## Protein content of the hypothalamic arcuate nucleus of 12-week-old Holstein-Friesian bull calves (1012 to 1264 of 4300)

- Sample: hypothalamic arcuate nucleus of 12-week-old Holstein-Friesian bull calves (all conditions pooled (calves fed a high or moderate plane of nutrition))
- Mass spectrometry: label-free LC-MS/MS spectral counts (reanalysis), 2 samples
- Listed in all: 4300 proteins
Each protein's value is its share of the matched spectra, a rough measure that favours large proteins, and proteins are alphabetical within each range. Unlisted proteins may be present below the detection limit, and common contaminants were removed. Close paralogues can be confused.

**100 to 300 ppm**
- A0AAA9T0J6 (Ig-like domain-containing protein)
- ACAD9 (Complex I assembly factor ACAD9, mitochondrial) [A0A3Q1MP25]
- ACADSB (Short/branched chain specific acyl-CoA dehydrogenase, mitochondrial) [Q5EAD4]
- ACSL3 (long-chain-fatty-acid--CoA ligase) [F1MEX9]
- ADSL (Adenylosuccinate lyase) [A3KN12]
- AFAP1L2 (Actin filament-associated protein 1-like 2) [Q17R10]
- AGO1 (Protein argonaute-1) [A0AAA9T6L5]
- AKAP9 (A-kinase anchoring protein 9) [A0A3Q1MK49]
- AKR7A2 (Aldo-keto reductase family 7 member A2) [A0AAA9S338]
- ALDH4A1 (Delta-1-pyrroline-5-carboxylate dehydrogenase, mitochondrial) [A7YWE4]
- ALYREF (THO complex subunit 4) [Q3T0I4]
- ANP32A (Acidic leucine-rich nuclear phosphoprotein 32 family member A) [P51122]
- AP1G1 (AP-1 complex subunit gamma) [A0AAA9TSD9]
- AP1M1 (AP-1 complex subunit mu-1) [Q2KJ81]
- APOA4 (Apolipoprotein A-IV) [Q32PJ2]
- APOE (Apolipoprotein E) [Q03247]
- APOL (MICOS complex subunit MIC27) [Q3SZ27]
- AQP4 (Aquaporin-4) [O77750]
- ARHGAP35 (Rho GTPase-activating protein 35) [E1B801]
- ARHGAP5 (Rho GTPase-activating protein 5) [E1BM23]
- ARHGEF7 (Rho guanine nucleotide exchange factor 7) [F1MBM9]
- ARMC10 (Armadillo repeat containing 10) [A0ABI0NM64]
- ARPC4 (Actin-related protein 2/3 complex subunit 4) [Q148J6]
- ASPH (Aspartyl/asparaginyl beta-hydroxylase) [Q28056]
- ATL3 (Atlastin GTPase 3) [A0AAA9TZB6]
- BAIAP2 (BAR/IMD domain-containing adapter protein 2) [Q5EAD0]
- BCAM (Basal cell adhesion molecule) [Q9MZ08]
- BCAS1 (Brain enriched myelin associated protein 1) [A0A3Q1LQB6]
- BCNT2 (Bucentaur-2) [A0AAF7AHM4]
- BSN (Bassoon presynaptic cytomatrix protein) [E1BMN9]
- C1QBP (Complement component 1 Q subcomponent-binding protein, mitochondrial) [Q3T0B6]
- CAMK2D (Calcium/calmodulin-dependent protein kinase type II subunit delta) [Q2HJF7]
- CAPG (Macrophage-capping protein) [Q865V6]
- CASKIN1 (Caskin-1) [F1MB71]
- CDC42 (Cell division control protein 42 homolog) [Q2KJ93]
- CEP170B (Centrosomal protein 170B) [G3X6H0]
- CLMN (Calmin) [A0A3Q1M7W6]
- CLU (Clusterin) [P17697]
- CMAS (N-acylneuraminate cytidylyltransferase) [Q3SZM5]
- COLEC12 (Collectin-12) [A6QP79]
- COMT (Catechol O-methyltransferase) [A7MBI7]
- COPE (Coatomer subunit epsilon) [Q28104]
- CORO2B (Coronin) [A0A3Q1MRD3]
- CPD (Carboxypeptidase D) [E1BLR9]
- CPNE6 (Copine-6) [Q2KHY1]
- CRKL (Crk-like protein) [A0AAA9RVE1]
- CROCC (Ciliary rootlet coiled-coil, rootletin) [E1BBS9]
- CTPS2 (CTP synthase 2) [Q1RMS2]
- CYB5R1 (NADH-cytochrome b5 reductase 1) [Q3MHW9]
- CYC1 (Cytochrome c1, heme protein, mitochondrial) [P00125]
- CYRIB (CYFIP-related Rac1 interactor B) [Q2KJI3]
- DAG1 (Dystroglycan 1) [O18738]
- DDX3Y (RNA helicase) [A0ABI0P3F2]
- DDX5 (Probable ATP-dependent RNA helicase DDX5) [Q3SYZ5]
- DHDH (Trans-1,2-dihydrobenzene-1,2-diol dehydrogenase) [Q148L6]
- DLG4 (Disks large homolog 4) [A0AAA9SNH2]
- DMD (Dystrophin) [A0AAA9T1N8]
- DMTN (Dematin) [Q08DM1]
- DNAJA1 (DnaJ homolog subfamily A member 1) [Q5E954]
- DNAJA3 (DnaJ homolog subfamily A member 3, mitochondrial) [A0AAA9U0R9]
- DNAJC13 (DnaJ heat shock protein family (Hsp40) member C13) [A0AAA9SZH0]
- DOCK9 (Dedicator of cytokinesis 9) [A0AAA9RS28]
- DPP6 (A-type potassium channel modulatory protein DPP6) [P42659]
- DSTN (Destrin) [Q5E9D5]
- DYNC1I1 (Cytoplasmic dynein 1 intermediate chain 1) [Q29RQ3]
- ECH1 (Delta(3,5)-Delta(2,4)-dienoyl-CoA isomerase, mitochondrial) [A0A3Q1LZE5]
- ECI2 (Enoyl-CoA delta isomerase 2) [A0AAA9TZC7]
- EEF1B (Elongation factor 1-beta) [Q5E983]
- EFHD2 (EF-hand domain-containing protein D2) [A5D7A0]
- EIF2AK2 (Interferon-induced, double-stranded RNA-activated protein kinase) [F6Q5B6]
- EIF2S2 (Eukaryotic translation initiation factor 2 subunit 2) [Q5E9D0]
- EIF2S3 (Eukaryotic translation initiation factor 2 subunit 3) [Q2KHU8]
- EIF3C (Eukaryotic translation initiation factor 3 subunit C) [Q3SYW6]
- EIF3D (Eukaryotic translation initiation factor 3 subunit D) [Q3T122]
- EIF3J (Eukaryotic translation initiation factor 3 subunit J) [Q0VCU8]
- EIF4A1 (Eukaryotic initiation factor 4A-I) [Q3SZ54]
- EIF4B (Eukaryotic translation initiation factor 4B) [F1MYS7]
- EIF4G2 (Eukaryotic translation initiation factor 4 gamma 2) [Q95L46]
- ELOC (Elongin-C) [Q2KII4]
- EMC1 (ER membrane protein complex subunit 1) [A0A3Q1M901]
- EMD (EMD protein) [Q3SX08]
- EML2 (EMAP like 2) [A0A3Q1LJU5]
- ENPP6 (Glycerophosphocholine choline phosphodiesterase ENPP6) [F1N5C8]
- ERGIC1 (Endoplasmic reticulum-Golgi intermediate compartment protein) [A0AAA9T3D4]
- ESYT1 (Extended synaptotagmin-1) [A0AAF6DMB5]
- EXOC1 (Exocyst complex component 1) [F1MC63]
- EXOC7 (Exocyst complex component 7) [A0A3Q1MNT5]
- FAHD2B (Oxaloacetate tautomerase FAHD2B, mitochondrial) [Q2KIB0]
- FAM114A1 (Protein FAM114A2) [Q2T9N1]
- FAM120A (Constitutive coactivator of PPAR-gamma-like protein 1) [A6H7H1]
- FKBP3 (Peptidyl-prolyl cis-trans isomerase FKBP3) [P26884]
- FMNL2 (Formin-like protein 2) [A0A3Q1LSX9]
- FYN (Tyrosine-protein kinase Fyn) [A0JNB0]
- GDA (Guanine deaminase) [A0AAA9S969]
- GET3 (ATPase GET3) [A5PJI5]
- GLG1 (Golgi apparatus protein 1) [A0AAA9SE43]
- GMPPB (Mannose-1-phosphate guanylyltransferase catalytic subunit beta) [Q2YDJ9]
- GMPR2 (GMP reductase 2) [Q32L93]
- GNB2 (Guanine nucleotide-binding protein G(I)/G(S)/G(T) subunit beta-2) [P11017]
- GNG12 (Guanine nucleotide-binding protein G(I)/G(S)/G(O) subunit gamma-12) [Q28024]
- GNL1 (Guanine nucleotide-binding protein-like 1) [A0A3Q1MEA6]
- GNPDA1 (Glucosamine-6-phosphate deaminase 1) [A4FV08]
- GOLGA3 (Golgin A3) [A0AAA9SFD3]
- GPS1 (COP9 signalosome complex subunit 1) [A0AAA9S1F3]
- GSS (Glutathione synthetase) [Q5EAC2]
- GTF2I (General transcription factor II-I) [A7MB80]
- H1-0 (Histone H1.0) [Q0IIJ2]
- H2AZ1 (Histone H2A.Z) [P0C0S4]
- HAGH (Hydroxyacylglutathione hydrolase, mitochondrial) [Q3B7M2]
- HBS1L (HBS1-like protein) [Q2KHZ2]
- HCFC1 (Host cell factor 1) [E1BGF3]
- HECTD4 (HECT domain E3 ubiquitin protein ligase 4) [A0A3Q1MH11]
- HIBADH (3-hydroxyisobutyrate dehydrogenase, mitochondrial) [Q2HJD7]
- HINT2 (Adenosine 5'-monophosphoramidase HINT2) [Q8SQ21]
- HNRNPF (Heterogeneous nuclear ribonucleoprotein F) [Q5E9J1]
- HP (Haptoglobin) [Q2TBU0]
- HSDL2 (Hydroxysteroid dehydrogenase-like protein 2) [A4FUZ6]
- HSPA2 (Heat shock-related 70 kDa protein 2) [P34933]
- HYI (Putative hydroxypyruvate isomerase) [E1BAZ4]
- IGF2R (Cation-independent mannose-6-phosphate receptor) [P08169]
- IGSF8 (Immunoglobulin superfamily member 8) [F1MTR4]
- JUP (Junction plakoglobin) [Q8SPJ1]
- KCTD12 (Potassium channel tetramerization domain containing 12) [G3N3D4]
- KHDRBS1 (KH domain-containing, RNA-binding, signal transduction-associated protein 1) [Q29RQ2]
- KLC2 (Kinesin light chain) [A0AAA9S260]
- KLC4 (Kinesin light chain 4) [Q2HJJ0]
- LAMA2 (Laminin subunit alpha-2) [F1MMT2]
- LAMB1 (Laminin subunit beta-1) [F1MNT4]
- LARG (Rho guanine nucleotide exchange factor 12) [Q5DWF9]
- LDHA (L-lactate dehydrogenase A chain) [P19858]
- LLGL1 (Lethal(2) giant larvae protein homolog 1) [Q8MKF0]
- LNPEP (Leucyl-cystinyl aminopeptidase) [A0A3Q1MG97]
- LNPK (Endoplasmic reticulum junction formation protein lunapark) [F6RBJ1]
- LOC511425 (Acyl-CoA dehydrogenase family member 10) [A0AAA9TJ26]
- LRPAP1 (LDL receptor related protein associated protein 1) [A0A3Q1MD85]
- LRRC47 (Leucine rich repeat containing 47) [A0AAA9TA93]
- MACROH2A2 (Core histone macro-H2A) [Q1LZ92]
- MADD (MAP kinase-activating death domain protein) [A0AAA9S059]
- MAP2K4 (Dual specificity mitogen-activated protein kinase kinase 4) [A0AAA9T950]
- MAPK8IP3 (C-Jun-amino-terminal kinase-interacting protein 3) [M5FKI5]
- MMUT (Methylmalonyl-CoA mutase, mitochondrial) [Q9GK13]
- MPP1 (55 kDa erythrocyte membrane protein) [Q17QN6]
- MPP2 (MAGUK p55 scaffold protein 2) [A0AAA9U1Q0]
- MSI2 (Musashi RNA binding protein 2) [F1MSL5]
- MSRA (Mitochondrial peptide methionine sulfoxide reductase) [P54149]
- MTCL3 (MTCL family member 3) [E1BGU5]
- NARS (Asparagine--tRNA ligase, cytoplasmic) [Q2KJG3]
- NBAS (NBAS subunit of NRZ tethering complex) [A0A3Q1MF39]
- NCOA7 (Oxidation resistance protein 1) [F1MP72]
- NDUFC2 (NADH dehydrogenase [ubiquinone] 1 subunit C2) [Q02827]
- NEK9 (Serine/threonine-protein kinase Nek9) [F1MM88]
- NF1 (Neurofibromin) [A0AAA9TGB2]
- NHERF2 (Na(+)/H(+) exchange regulatory cofactor NHE-RF) [G3N1L5]
- NIBAN2 (Protein Niban 2) [A0AAA9RW37]
- NME2 (Nucleoside diphosphate kinase B) [Q3T0Q4]
- NMRAL1 (NmrA-like family domain-containing protein 1) [Q0VCN1]
- NOP56 (Nucleolar protein 56) [Q3SZ63]
- NOP58 (Nucleolar protein 58) [A0AAA9S0J8]
- NUTF2 (Nuclear transport factor 2) [Q32KP9]
- OLFML1 (Olfactomedin like 1) [F1N583]
- OXR1 (Oxidation resistance protein 1) [A5PKL1]
- PADI2 (Protein-arginine deiminase) [A0ABI0NS39]
- PAK3 (Serine/threonine-protein kinase PAK 3) [A0A3Q1LSY0]
- PANK4 (4'-phosphopantetheine phosphatase) [F1MLD0]
- PCBD1 (Pterin-4-alpha-carbinolamine dehydratase) [Q3ZBD3]
- PDIA5 (Protein disulfide-isomerase A5) [Q2KIL5]
- PDK3 (Protein-serine/threonine kinase) [A6QLG3]
- PDS5B (PDS5 cohesin associated factor B) [F1N7G8]
- PEA15 (Astrocytic phosphoprotein PEA-15) [Q0VCY8]
- PHPT1 (14 kDa phosphohistidine phosphatase) [Q32PA4]
- PITPNA (Phosphatidylinositol transfer protein alpha isoform) [Q2HJ54]
- PITPNB (Phosphatidylinositol transfer protein beta isoform) [Q9TR36]
- PLEKHA7 (Pleckstrin homology domain-containing family A member 7) [A0A3Q1LRZ5]
- PLXNA1 (Plexin-A1) [E1BFR4]
- PLXNB1 (Plexin B1) [E1B7F6]
- PPCS (Phosphopantothenate--cysteine ligase) [A0A3S5ZP75]
- PPP1CB (Serine/threonine-protein phosphatase PP1-beta catalytic subunit) [Q3SWW9]
- PPP1R9A (Protein phosphatase 1 regulatory subunit 9A) [A0A3Q1LTT3]
- PPP2R2A (Serine/threonine-protein phosphatase 2A 55 kDa regulatory subunit B) [F1MG56]
- PREP (Prolyl endopeptidase) [Q9XTA2]
- PRKAR2B (cAMP-dependent protein kinase type II-beta regulatory subunit) [P31322]
- PRMT5 (Protein arginine N-methyltransferase 5) [A7YW45]
- PRXL2A (Peroxiredoxin-like 2A) [Q3ZBK2]
- PSMD14 (26S proteasome non-ATPase regulatory subunit 14) [Q17QP9]
- PSMD7 (26S proteasome non-ATPase regulatory subunit 7) [Q3ZBD0]
- PSMD8 (26S proteasome non-ATPase regulatory subunit 8) [Q3SYT7]
- PSME2 (Proteasome activator complex subunit 2) [Q5E9G3]
- PTMA (Prothymosin alpha) [P01252]
- PTPA (Serine/threonine-protein phosphatase 2A activator) [Q2KJ44]
- PYCR3 (Pyrroline-5-carboxylate reductase 3) [Q58D08]
- Q9XSX1 (Calpastatin)
- RAB10 (small monomeric GTPase) [A6QLS9]
- RAB18 (Ras-related protein Rab-18) [Q0IIG8]
- RABGAP1 (Rab GTPase-activating protein 1) [F1N746]
- RABGGTA (Geranylgeranyl transferase type-2 subunit alpha) [Q5EA80]
- RAI14 (Retinoic acid induced 14) [F1N0H4]
- RALA (small monomeric GTPase) [Q3ZCK2]
- RAP1A (Ras-related protein Rap-1A) [P62833]
- RIGI (RNA helicase) [A0ABI0NX25]
- RPA1 (Replication protein A subunit) [Q0VCV0]
- RPL7A (Large ribosomal subunit protein eL8) [Q2TBQ5]
- RPS12 (Small ribosomal subunit protein eS12) [Q76I81]
- RPS2 (Small ribosomal subunit protein uS5) [O18789]
- RTRAF (RNA transcription, translation and transport factor protein) [A0AAA9SEF9]
- S100A4 (Protein S100-A4) [P35466]
- SCIN (Scinderin) [Q28046]
- SCN2A (Sodium channel protein) [A0AAA9U2K0]
- SCRIB (Protein scribble homolog) [A0A3Q1LUY1]
- SDSL (L-serine deaminase) [A5PKH5]
- SEC13 (Protein SEC13 homolog) [Q3ZCC9]
- SEC16A (Protein transport protein sec16) [F1N6K7]
- SEC22B (Vesicle-trafficking protein SEC22b) [Q3T0L9]
- SEC23A (Protein transport protein Sec23A) [A2VDL8]
- SERPINF1 (Pigment epithelium-derived factor) [Q95121]
- SIRT2 (NAD-dependent protein deacetylase sirtuin-2) [F6QK60]
- SKIC8 (Superkiller complex protein 8) [Q32LN7]
- SKP1 (S-phase kinase-associated protein 1) [Q3ZCF3]
- SLC25A22 (Mitochondrial glutamate carrier 1) [Q08DK4]
- SLC25A24 (Mitochondrial adenyl nucleotide antiporter SLC25A24) [A5PJZ1]
- SLC8A1 (Sodium/calcium exchanger 1) [P48765]
- SMARCA5 (SWI/SNF related, matrix associated, actin dependent regulator of chromatin, subfamily a, member 5) [A0A3Q1M384]
- SNRNP70 (U1 small nuclear ribonucleoprotein 70 kDa) [Q1RMR2]
- SNX1 (Sorting nexin-1) [Q05B62]
- SNX27 (Sorting nexin-27) [A5PKA5]
- SNX6 (Sorting nexin 6) [A0AAA9TVM3]
- SQOR (Sulfide:quinone oxidoreductase, mitochondrial) [F1MKF8]
- SRGAP3 (SLIT-ROBO Rho GTPase-activating protein 3) [F1MJI3]
- SRP68 (Signal recognition particle subunit SRP68) [A0A3Q1LNK7]
- SRRT (Serrate RNA effector molecule homolog) [A4IFB1]
- STIM1 (Stromal interaction molecule 1) [Q58CP9]
- SYNE1 (Spectrin repeat containing nuclear envelope protein 1) [F1MXF3]
- SYP (Synaptophysin) [P20488]
- TALDO1 (Transaldolase) [Q2TBL6]
- TCAF1 (TRPM8 channel-associated factor 1) [A5PJN5]
- TCOF1 (Treacle ribosome biosis factor 1) [E1BHU1]
- TFG (Trafficking from ER to golgi regulator) [A0A3Q1LKM6]
- TGM2 (Protein-glutamine gamma-glutamyltransferase 2) [P51176]
- THNSL1 (Threonine synthase like 1) [A0AAA9T2U9]
- THTPA (Thiamine-triphosphatase) [Q8MKF1]
- THYN1 (Thymocyte nuclear protein 1) [A0AAA9TG00]
- TMED2 (RNP24) [C3V9V7]
- TMEM43 (Transmembrane protein 43) [A0AAA9S182]
- TMOD2 (Tropomodulin 2) [E1BC32]
- TOM1 (Target of myb1 membrane trafficking protein) [A0A3Q1MAL1]
- TPM3 (Tropomyosin alpha-3 chain) [Q5KR47]
- TPP2 (Tripeptidyl-peptidase 2) [A5PK39]
- TPT1 (Translationally-controlled tumor protein) [Q5E984]
- TXNDC5 (Thioredoxin domain-containing protein 5) [A0A3Q1LUG9]
- UCHL3 (Ubiquitin carboxyl-terminal hydrolase isozyme L3) [Q2TBG8]
- UMPS (Uridine 5'-monophosphate synthase) [P31754]
- USP15 (Ubiquitin carboxyl-terminal hydrolase 15) [Q2HJE4]
- VPS11 (Vacuolar protein sorting-associated protein 11 homolog) [Q24K07]
- WNK1 (non-specific serine/threonine protein kinase) [E1BN63]